**Caenorhabditis elegans ptpn-22 (Protein-tyrosine-phosphatase)**

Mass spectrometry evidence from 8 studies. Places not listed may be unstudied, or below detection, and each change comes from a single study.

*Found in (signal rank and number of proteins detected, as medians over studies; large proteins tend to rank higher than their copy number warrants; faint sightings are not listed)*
- embryo | rank 1000 of 1900 (1 study)
- whole organism | rank 1700 of 5100 (3 studies, 1500 to 1800)
- gonad | rank 1400 of 2700 (1 study)
- whole animal | rank 2000 of 5000 (3 studies, 1900 to 3100)